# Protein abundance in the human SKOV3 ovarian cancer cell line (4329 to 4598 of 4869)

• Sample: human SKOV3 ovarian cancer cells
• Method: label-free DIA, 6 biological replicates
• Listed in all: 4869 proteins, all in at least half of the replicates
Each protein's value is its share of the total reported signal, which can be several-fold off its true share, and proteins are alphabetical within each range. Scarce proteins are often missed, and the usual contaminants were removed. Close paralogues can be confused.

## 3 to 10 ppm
• ABHD16A (Phosphatidylserine lipase ABHD16A) [O95870]
• ABL2 (Tyrosine-protein kinase ABL2) [P42684]
• ACAD8 (Isobutyryl-CoA dehydrogenase, mitochondrial) [Q9UKU7]
• ACADS (Short-chain specific acyl-CoA dehydrogenase, mitochondrial) [P16219]
• ACOT8 (Acyl-coenzyme A thioesterase 8) [O14734]
• ACSS1 (Acetyl-coenzyme A synthetase 2-like, mitochondrial) [Q9NUB1]
• ACTR5 (Actin-related protein 5) [Q9H9F9]
• ADAMTS1 (A disintegrin and metalloproteinase with thrombospondin motifs 1) [Q9UHI8]
• AGA (N(4)-(beta-N-acetylglucosaminyl)-L-asparaginase) [P20933]
• AGPAT4 (1-acyl-sn-glycerol-3-phosphate acyltransferase delta) [Q9NRZ5]
• AHCYL2 (Adenosylhomocysteinase 3) [Q96HN2]
• ALG1 (Chitobiosyldiphosphodolichol beta-mannosyltransferase) [Q9BT22]
• ALG3 (Dol-P-Man:Man(5)GlcNAc(2)-PP-Dol alpha-1,3-mannosyltransferase) [Q92685]
• ALG6 (Dolichyl pyrophosphate Man9GlcNAc2 alpha-1,3-glucosyltransferase) [Q9Y672]
• ANAPC1 (Anaphase-promoting complex subunit 1) [Q9H1A4]
• ANAPC10 (Anaphase-promoting complex subunit 10) [Q9UM13]
• ANKRD13A (Ankyrin repeat domain-containing protein 13A) [Q8IZ07]
• ARAP1 (Arf-GAP with Rho-GAP domain, ANK repeat and PH domain-containing protein 1) [Q96P48]
• ARHGEF17 (Rho guanine nucleotide exchange factor 17) [Q96PE2]
• ARHGEF40 (Rho guanine nucleotide exchange factor 40) [Q8TER5]
• ARHGEF5 (Rho guanine nucleotide exchange factor 5) [Q12774]
• ARID1B (AT-rich interactive domain-containing protein 1B) [Q8NFD5]
• ARIH2 (E3 ubiquitin-protein ligase ARIH2) [O95376]
• ARSA (Arylsulfatase A) [P15289]
• ASAP1 (Arf-GAP with SH3 domain, ANK repeat and PH domain-containing protein 1) [Q9ULH1]
• ASDURF (ASNSD1 upstream open reading frame protein) [L0R819]
• ATF2 (Cyclic AMP-dependent transcription factor ATF-2) [P15336]
• ATG2A (Autophagy-related protein 2 homolog A) [Q2TAZ0]
• ATP11A (Phospholipid-transporting ATPase IH) [P98196]
• ATP6V0A2 (V-type proton ATPase 116 kDa subunit a 2) [Q9Y487]
• ATRN (Attractin) [O75882]
• AURKA (Aurora kinase A) [O14965]
• B3GLCT (Beta-1,3-glucosyltransferase) [Q6Y288]
• BAG1 (BAG family molecular chaperone regulator 1) [Q99933]
• BCL7C (B-cell CLL/lymphoma 7 protein family member C) [Q8WUZ0]
• BOD1L1 (Biorientation of chromosomes in cell division protein 1-like 1) [Q8NFC6]
• BPTF (Nucleosome-remodeling factor subunit BPTF) [Q12830]
• BRD3 (Bromodomain-containing protein 3) [Q15059]
• BSCL2 (Seipin) [Q96G97]
• C1orf122 (Uncharacterized protein C1orf122) [Q6ZSJ8]
• C5orf22 (UPF0489 protein C5orf22) [Q49AR2]
• CARNMT1 (Carnosine N-methyltransferase) [Q8N4J0]
• CASP2 (Caspase-2) [P42575]
• CCDC102A (Coiled-coil domain-containing protein 102A) [Q96A19]
• CCDC88A (Girdin) [Q3V6T2]
• CCNH (Cyclin-H) [P51946]
• CDC42EP3 (Cdc42 effector protein 3) [Q9UKI2]
• CDK12 (Cyclin-dependent kinase 12) [Q9NYV4]
• CDS2 (Phosphatidate cytidylyltransferase 2) [O95674]
• CEP44 (Centrosomal protein of 44 kDa) [Q9C0F1]
• CEP55 (Centrosomal protein of 55 kDa) [Q53EZ4]
• CGNL1 (Cingulin-like protein 1) [Q0VF96]
• CGREF1 (Cell growth regulator with EF hand domain protein 1) [Q99674]
• CHAF1A (Chromatin assembly factor 1 subunit A) [Q13111]
• CHD8 (Chromodomain-helicase-DNA-binding protein 8) [Q9HCK8]
• CHTF18 (Chromosome transmission fidelity protein 18 homolog) [Q8WVB6]
• CLEC3B (Tetranectin) [P05452]
• CNNM4 (Metal transporter CNNM4) [Q6P4Q7]
• CNOT7 (CCR4-NOT transcription complex subunit 7) [Q9UIV1]
• COG1 (Conserved oligomeric Golgi complex subunit 1) [Q8WTW3]
• COMMD8 (COMM domain-containing protein 8) [Q9NX08]
• COX11 (Cytochrome c oxidase assembly protein COX11, mitochondrial) [Q9Y6N1]
• COX20 (Cytochrome c oxidase assembly protein COX20, mitochondrial) [Q5RI15]
• COX7A2L (Cytochrome c oxidase subunit 7A2-like, mitochondrial) [O14548]
• CRBN (Protein cereblon) [Q96SW2]
• CUL7 (Cullin-7) [Q14999]
• CYP4F11 (Cytochrome P450 4F11) [Q9HBI6]
• DAB2 (Disabled homolog 2) [P98082]
• DCAF1 (DDB1- and CUL4-associated factor 1) [Q9Y4B6]
• DDX51 (ATP-dependent RNA helicase DDX51) [Q8N8A6]
• DENND5B (DENN domain-containing protein 5B) [Q6ZUT9]
• DHRS1 (Dehydrogenase/reductase SDR family member 1) [Q96LJ7]
• DHRS7B (Dehydrogenase/reductase SDR family member 7B) [Q6IAN0]
• DHX33 (ATP-dependent RNA helicase DHX33) [Q9H6R0]
• DNAJC21 (DnaJ homolog subfamily C member 21) [Q5F1R6]
• DOCK4 (Dedicator of cytokinesis protein 4) [Q8N1I0]
• EEF1AKMT2 (EEF1A lysine methyltransferase 2) [Q5JPI9]
• EGLN1 (Egl nine homolog 1) [Q9GZT9]
• EHBP1L1 (EH domain-binding protein 1-like protein 1) [Q8N3D4]
• EHMT1 (Histone-lysine N-methyltransferase EHMT1) [Q9H9B1]
• ELOVL1 (Very long chain fatty acid elongase 1) [Q9BW60]
• ESF1 (ESF1 homolog) [Q9H501]
• EYA3 (Protein phosphatase EYA3) [Q99504]
• FAM177A1 (Protein FAM177A1) [Q8N128]
• FAT1 (Protocadherin Fat 1) [Q14517]
• FBXL12 (F-box/LRR-repeat protein 12) [Q9NXK8]
• FBXO30 (F-box only protein 30) [Q8TB52]
• FOSL2 (Fos-related antigen 2) [P15408]
• GCC1 (GRIP and coiled-coil domain-containing protein 1) [Q96CN9]
• GCFC2 (Intron Large complex component GCFC2) [P16383]
• GDAP2 (Ganglioside-induced differentiation-associated protein 2) [Q9NXN4]
• GFER (FAD-linked sulfhydryl oxidase ALR) [P55789]
• GID8 (Glucose-induced degradation protein 8 homolog) [Q9NWU2]
• GLA (Alpha-galactosidase A) [P06280]
• GLMN (Glomulin) [Q92990]
• GOLPH3L (Golgi phosphoprotein 3-like) [Q9H4A5]
• GPAT4 (Glycerol-3-phosphate acyltransferase 4) [Q86UL3]
• GPR39 (G-protein coupled receptor 39) [O43194]
• GPR89A/GPR89B (Golgi pH regulator A) [B7ZAQ6]
• GPT2 (Alanine aminotransferase 2) [Q8TD30]
• GTF2E1 (General transcription factor IIE subunit 1) [P29083]
• GTPBP6 (Putative GTP-binding protein 6) [O43824]
• GUF1 (Translation factor GUF1, mitochondrial) [Q8N442]
• HACL1 (2-hydroxyacyl-CoA lyase 1) [Q9UJ83]
• HAUS5 (HAUS augmin-like complex subunit 5) [O94927]
• HAX1 (HCLS1-associated protein X-1) [O00165]
• HEATR5B (HEAT repeat-containing protein 5B) [Q9P2D3]
• HERC5 (E3 ISG15--protein ligase HERC5) [Q9UII4]
• HGD (Homogentisate 1,2-dioxygenase) [Q93099]
• HLA-H (Putative HLA class I histocompatibility antigen, alpha chain H) [P01893]
• HMBS (Porphobilinogen deaminase) [P08397]
• HPS6 (BLOC-2 complex member HPS6) [Q86YV9]
• HSD17B11 (Estradiol 17-beta-dehydrogenase 11) [Q8NBQ5]
• IFIT1 (Antiviral innate immune response effector IFIT1) [P09914]
• IKBKB (Inhibitor of nuclear factor kappa-B kinase subunit beta) [O14920]
• IPO13 (Importin-13) [O94829]
• IRAK1 (Interleukin-1 receptor-associated kinase 1) [P51617]
• ITPRID2 (Protein ITPRID2) [P28290]
• ITSN2 (Intersectin-2) [Q9NZM3]
• KCTD12 (BTB/POZ domain-containing protein KCTD12) [Q96CX2]
• KDELR1 (ER lumen protein-retaining receptor 1) [P24390]
• KIAA2013 (Uncharacterized protein KIAA2013) [Q8IYS2]
• KIF14 (Kinesin-like protein KIF14) [Q15058]
• KIFAP3 (Kinesin-associated protein 3) [Q92845]
• LEO1 (RNA polymerase-associated protein LEO1) [Q8WVC0]
• LGALS8 (Galectin-8) [O00214]
• LLGL2 (LLGL scribble cell polarity complex component 2) [Q6P1M3]
• LRCH1 (Leucine-rich repeat and calponin homology domain-containing protein 1) [Q9Y2L9]
• LRRC1 (Leucine-rich repeat-containing protein 1) [Q9BTT6]
• LRRC20 (Leucine-rich repeat-containing protein 20) [Q8TCA0]
• MAK16 (Protein MAK16 homolog) [Q9BXY0]
• MAU2 (MAU2 chromatid cohesion factor homolog) [Q9Y6X3]
• MEA1 (Male-enhanced antigen 1) [Q16626]
• MED21 (Mediator of RNA polymerase II transcription subunit 21) [Q13503]
• MED29 (Mediator of RNA polymerase II transcription subunit 29) [Q9NX70]
• MICALL2 (MICAL-like protein 2) [Q8IY33]
• MICU2 (Calcium uptake protein 2, mitochondrial) [Q8IYU8]
• MIDEAS (Mitotic deacetylase-associated SANT domain protein) [Q6PJG2]
• MINK1 (Misshapen-like kinase 1) [Q8N4C8]
• MLST8 (Target of rapamycin complex subunit LST8) [Q9BVC4]
• MORC3 (MORC family CW-type zinc finger protein 3) [Q14149]
• MPC2 (Mitochondrial pyruvate carrier 2) [O95563]
• MRPL14 (Large ribosomal subunit protein uL14m) [Q6P1L8]
• MRPL32 (Large ribosomal subunit protein bL32m) [Q9BYC8]
• MRPS21 (Small ribosomal subunit protein bS21m) [P82921]
• MRPS31 (Small ribosomal subunit protein mS31) [Q92665]
• MSMO1 (Methylsterol monooxygenase 1) [Q15800]
• MYCBP2 (E3 ubiquitin-protein ligase MYCBP2) [O75592]
• MYO5B (Unconventional myosin-Vb) [Q9ULV0]
• MYO5C/MYO5B/MYO5A (Unconventional myosin-Vc) [Q9NQX4]
• NADSYN1 (Glutamine-dependent NAD(+) synthetase) [Q6IA69]
• NAT14 (Probable N-acetyltransferase 14) [Q8WUY8]
• NCBP3 (Nuclear cap-binding protein subunit 3) [Q53F19]
• NDUFA6 (NADH dehydrogenase [ubiquinone] 1 alpha subcomplex subunit 6) [P56556]
• NGLY1 (Peptide-N(4)-(N-acetyl-beta-glucosaminyl)asparagine amidase) [Q96IV0]
• NOP10 (H/ACA ribonucleoprotein complex subunit 3) [Q9NPE3]
• NPC2 (NPC intracellular cholesterol transporter 2) [P61916]
• NR2F2 (COUP transcription factor 2) [P24468]
• NSMCE3 (Non-structural maintenance of chromosomes element 3 homolog) [Q96MG7]
• NT5C3B (7-methylguanosine phosphate-specific 5'-nucleotidase) [Q969T7]
• OGFOD3 (2-oxoglutarate and iron-dependent oxygenase domain-containing protein 3) [Q6PK18]
• OPHN1 (Oligophrenin-1) [O60890]
• ORC3 (Origin recognition complex subunit 3) [Q9UBD5]
• OSBPL2 (Oxysterol-binding protein-related protein 2) [Q9H1P3]
• P3H4 (Endoplasmic reticulum protein SC65) [Q92791]
• PANK2 (Pantothenate kinase 2, mitochondrial) [Q9BZ23]
• PATL1 (Protein PAT1 homolog 1) [Q86TB9]
• PAXBP1 (PAX3- and PAX7-binding protein 1) [Q9Y5B6]
• PCDH7 (Protocadherin-7) [O60245]
• PFKFB3 (6-phosphofructo-2-kinase/fructose-2,6-bisphosphatase 3) [Q16875]
• PIK3R1 (Phosphatidylinositol 3-kinase regulatory subunit alpha) [P27986]
• PIP4K2B (Phosphatidylinositol 5-phosphate 4-kinase type-2 beta) [P78356]
• PKP4 (Plakophilin-4) [Q99569]
• PNISR (Arginine/serine-rich protein PNISR) [Q8TF01]
• POGLUT3 (Protein O-glucosyltransferase 3) [Q7Z4H8]
• POP5 (Ribonuclease P/MRP protein subunit POP5) [Q969H6]
• PPFIA4/PPFIA1 (Liprin-alpha-4) [O75335]
• PPP1R11 (E3 ubiquitin-protein ligase PPP1R11) [O60927]
• PPP1R12C (Protein phosphatase 1 regulatory subunit 12C) [Q9BZL4]
• PRCC (Proline-rich protein PRCC) [Q92733]
• PRKACB (cAMP-dependent protein kinase catalytic subunit beta) [P22694]
• PRKD2 (Serine/threonine-protein kinase D2) [Q9BZL6]
• PRKD3 (Serine/threonine-protein kinase D3) [O94806]
• PTPRM (Receptor-type tyrosine-protein phosphatase mu) [P28827]
• PTPRS (Receptor-type tyrosine-protein phosphatase S) [Q13332]
• PUM2 (Pumilio homolog 2) [Q8TB72]
• PYGO2 (Pygopus homolog 2) [Q9BRQ0]
• QTRT2 (Queuine tRNA-ribosyltransferase accessory subunit 2) [Q9H974]
• RAB11FIP5 (Rab11 family-interacting protein 5) [Q9BXF6]
• RAB8B (Ras-related protein Rab-8B) [Q92930]
• RABEP1 (Rab GTPase-binding effector protein 1) [Q15276]
• RALGAPB (Ral GTPase-activating protein subunit beta) [Q86X10]
• RANBP10 (Ran-binding protein 10) [Q6VN20]
• RANBP6 (Ran-binding protein 6) [O60518]
• RAPGEF6 (Rap guanine nucleotide exchange factor 6) [Q8TEU7]
• RASA2 (Ras GTPase-activating protein 2) [Q15283]
• RBCK1 (RanBP-type and C3HC4-type zinc finger-containing protein 1) [Q9BYM8]
• REL (Proto-oncogene c-Rel) [Q04864]
• REXO4 (RNA exonuclease 4) [Q9GZR2]
• RFC1 (Replication factor C subunit 1) [P35251]
• RFT1 (Man(5)GlcNAc(2)-PP-dolichol translocation protein RFT1) [Q96AA3]
• RGS10 (Regulator of G-protein signaling 10) [O43665]
• RIF1 (Telomere-associated protein RIF1) [Q5UIP0]
• RNF14 (E3 ubiquitin-protein ligase RNF14) [Q9UBS8]
• RNF7 (RING-box protein 2) [Q9UBF6]
• RNGTT (mRNA-capping enzyme) [O60942]
• RRP7A (Ribosomal RNA-processing protein 7 homolog A) [Q9Y3A4]
• RRP8 (Ribosomal RNA-processing protein 8) [O43159]
• RSPRY1 (RING finger and SPRY domain-containing protein 1) [Q96DX4]
• RSRC2 (Arginine/serine-rich coiled-coil protein 2) [Q7L4I2]
• RTN1 (Reticulon-1) [Q16799]
• RYBP (RING1 and YY1-binding protein) [Q8N488]
• SAMD4B (Protein Smaug homolog 2) [Q5PRF9]
• SCD5 (Stearoyl-CoA desaturase 5) [Q86SK9]
• SCML2 (Sex comb on midleg-like protein 2) [Q9UQR0]
• SDSL (Serine dehydratase-like) [Q96GA7]
• SELENOF (Selenoprotein F) [O60613]
• SESTD1 (SEC14 domain and spectrin repeat-containing protein 1) [Q86VW0]
• SETD1A (Histone-lysine N-methyltransferase SETD1A) [O15047]
• SFSWAP (Splicing factor, suppressor of white-apricot homolog) [Q12872]
• SHROOM3 (Protein Shroom3) [Q8TF72]
• SLC30A9 (Proton-coupled zinc antiporter SLC30A9, mitochondrial) [Q6PML9]
• SLC67A1 (Solute carrier family 67 member A1) [Q96BI1]
• SLFN11 (Schlafen family member 11) [Q7Z7L1]
• SMIM20 (Small integral membrane protein 20) [Q8N5G0]
• SNX16 (Sorting nexin-16) [P57768]
• SORCS2 (VPS10 domain-containing receptor SorCS2) [Q96PQ0]
• SPIRE1 (Protein spire homolog 1) [Q08AE8]
• SRR (Serine racemase) [Q9GZT4]
• STARD13 (StAR-related lipid transfer protein 13) [Q9Y3M8]
• STK38L (Serine/threonine-protein kinase 38-like) [Q9Y2H1]
• STX3 (Syntaxin-3) [Q13277]
• STX6 (Syntaxin-6) [O43752]
• SULT1A3/SULT1A4 (Sulfotransferase 1A3) [P0DMM9]
• TAB2 (TGF-beta-activated kinase 1 and MAP3K7-binding protein 2) [Q9NYJ8]
• TAF2 (Transcription initiation factor TFIID subunit 2) [Q6P1X5]
• TDRD3 (Tudor domain-containing protein 3) [Q9H7E2]
• TELO2 (Telomere length regulation protein TEL2 homolog) [Q9Y4R8]
• TFIP11 (Tuftelin-interacting protein 11) [Q9UBB9]
• TGFBRAP1 (Transforming growth factor-beta receptor-associated protein 1) [Q8WUH2]
• THOC5 (THO complex subunit 5) [Q13769]
• TIMM17B (Mitochondrial import inner membrane translocase subunit Tim17-B) [O60830]
• TM9SF1 (Transmembrane 9 superfamily member 1) [O15321]
• TMED5 (Transmembrane emp24 domain-containing protein 5) [Q9Y3A6]
• TMOD1 (Tropomodulin-1) [P28289]
• TMT1B (Thiol S-methyltransferase TMT1B) [Q6UX53]
• TNC (Tenascin) [P24821]
• TOM1 (Target of Myb1 membrane trafficking protein) [O60784]
• TOX4 (TOX high mobility group box family member 4) [O94842]
• TP53I11 (Tumor protein p53-inducible protein 11) [O14683]
• TPBG (Trophoblast glycoprotein) [Q13641]
• TPRN (Taperin) [Q4KMQ1]
• TRAPPC2L (Trafficking protein particle complex subunit 2-like protein) [Q9UL33]
• TRIM3 (Tripartite motif-containing protein 3) [O75382]
• TRIM38 (E3 ubiquitin-protein ligase TRIM38) [O00635]
• TRMT1L (tRNA (guanine(27)-N(2))-dimethyltransferase) [Q7Z2T5]
• TSPAN14 (Tetraspanin-14) [Q8NG11]
• TSSC4 (U5 small nuclear ribonucleoprotein TSSC4) [Q9Y5U2]
• TTC5 (Tetratricopeptide repeat protein 5) [Q8N0Z6]
• TTK (Dual specificity protein kinase TTK) [P33981]
• TXNL4A (Thioredoxin-like protein 4A) [P83876]
• TYMP (Thymidine phosphorylase) [P19971]
• USP32 (Ubiquitin carboxyl-terminal hydrolase 32) [Q8NFA0]
• USP36 (Ubiquitin carboxyl-terminal hydrolase 36) [Q9P275]
• UTP11 (Probable U3 small nucleolar RNA-associated protein 11) [Q9Y3A2]
• UVRAG (UV radiation resistance-associated gene protein) [Q9P2Y5]
• VPS26C (Vacuolar protein sorting-associated protein 26C) [O14972]
• VPS53 (Vacuolar protein sorting-associated protein 53 homolog) [Q5VIR6]
• WARS2 (Tryptophan--tRNA ligase, mitochondrial) [Q9UGM6]
• ZFP36L2 (mRNA decay activator protein ZFP36L2) [P47974]